## SIGLEC7, Sialic acid-binding Ig-like lectin 7 in Homo sapiens [Q9Y286]

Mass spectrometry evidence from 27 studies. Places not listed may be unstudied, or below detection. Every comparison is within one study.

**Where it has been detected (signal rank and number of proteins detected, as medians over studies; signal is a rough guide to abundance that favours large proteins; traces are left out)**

  monocyte-derived macrophages — rank 1700 of 5700 (5 studies, 1600 to 2600)
  macrophages — rank 1700 of 3900 (1 study)
  mature monocyte-derived dendritic cells (Homo sapiens with human herpesvirus 2) — rank 1700 of 3800 (1 study)
  monocyte-derived mature dendritic cells (Homo sapiens with Human alphaherpesvirus 2) — rank 1800 of 3900 (1 study)
  monocyte-derived mature dendritic cells (Homo sapiens with Human alphaherpesvirus 1) — rank 1800 of 3900 (1 study)
  OCI-AML3 cells — rank 2100 of 4300 (1 study)
  mature monocyte-derived dendritic cells (Homo sapiens with human herpesvirus 1) — rank 2200 of 3800 (1 study)
  monocyte-derived mature dendritic cells — rank 2300 of 3900 (1 study)
  skin-derived mast cells — rank 2500 of 4100 (1 study)
  neutrophils — rank 2400 of 3800 (2 studies, 1600 to 3200)
  pleura — rank 3400 of 5500 (1 study)
  MV4-11 cells — rank 3800 of 6600 (2 studies, 2100 to 5500)
  peripheral blood mononuclear cells — rank 4000 of 6300 (3 studies, 3700 to 4300)
  AML cells — rank 4200 of 6300 (2 studies, 4000 to 4500)
  microglia — rank 4800 of 7200 (1 study)
  iPSC-derived macrophages — rank 6100 of 9100 (1 study)
  colorectal tumor — rank 6900 of 10000 (1 study)

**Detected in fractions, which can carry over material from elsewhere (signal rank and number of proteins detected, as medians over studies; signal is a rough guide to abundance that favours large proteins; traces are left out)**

  monocytes, cell surface — rank 65 of 500 (1 study)
  monocyte-derived macrophages, cell surface — rank 260 of 890 (1 study)
  RPMI 8226 cells, cell surface — rank 540 of 2900 (2 studies, 380 to 700)

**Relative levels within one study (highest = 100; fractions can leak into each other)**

  Kupffer cells 100
  TALL-104 cells 100, A3 cells 11, COG-LL-355h cells 10, REH cells 9, down to Kasumi-9 cells 7

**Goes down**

  ARDS survivors (3-6 months after admission) vs healthy controls, in circulating blood neutrophils from adult humans: 2.7× (n=8)
  interferon gamma (M1 polarisation) vs M-CSF-only control, in surface proteins of human monocyte-derived macrophages differentiated in culture from CD14+ blood monocytes: 2.9× (n=2)
  M1 polarization (LPS + IFN-gamma) vs M2 polarization (IL-4 + IL-13), in in vitro polarized macrophages derived from blood monocytes of healthy donors: 2.3× (n=3)

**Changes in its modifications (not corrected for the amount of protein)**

  S406 phosphorylation (Q9Y286): SCF (8 min) vs untreated, in human skin-derived mast cells cultured from skin: 2.1× lower (n=3)
  S406 phosphorylation (Q9Y286): SCF (30 min) vs untreated, in human skin-derived mast cells cultured from skin: 2.4× lower (n=3)
  S406 phosphorylation (Q9Y286): SCF (8 min) vs untreated, in human skin-derived mast cells cultured from foreskin tissue: 2.1× lower (n=3)
  S406 phosphorylation (Q9Y286): SCF (30 min) vs untreated, in human skin-derived mast cells cultured from foreskin tissue: 2.4× lower (n=3)
  S441 phosphorylation (Q9Y286): SCF (8 min) vs untreated, in human skin-derived mast cells cultured from skin: 1.9× higher (n=3)
  S441 phosphorylation (Q9Y286): SCF (30 min) vs untreated, in human skin-derived mast cells cultured from skin: 2× higher (n=3)
  S441 phosphorylation (Q9Y286): SCF (8 min) vs untreated, in human skin-derived mast cells cultured from foreskin tissue: 1.9× higher (n=3)
  S441 phosphorylation (Q9Y286): SCF (30 min) vs untreated, in human skin-derived mast cells cultured from foreskin tissue: 2× higher (n=3)